# Succinate dehydrogenase [ubiquinone] iron-sulfur subunit, mitochondrial (sdh2) in Schizosaccharomyces pombe [P21911]

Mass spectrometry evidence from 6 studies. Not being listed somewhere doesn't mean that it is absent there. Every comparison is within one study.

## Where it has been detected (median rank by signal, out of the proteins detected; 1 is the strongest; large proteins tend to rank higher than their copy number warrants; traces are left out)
- cultured cells — #610 of 2400 (4 studies, 470 to 920)

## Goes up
- Schizosaccharomyces pombe whole-cell lysates | phosphate-free medium for 8 h vs before starvation | 1.4x
- Schizosaccharomyces pombe whole-cell lysates | phosphate-free medium for 12 h vs before starvation | 1.6x
- Schizosaccharomyces pombe whole-cell lysates | phosphate-free medium for 24 h vs before starvation | 2.3x
- culture medium of Schizosaccharomyces pombe cells grown in defined synthetic medium for 12 h | phosphate starvation for 12 h vs phosphate-replete medium | 2.6x (n=3)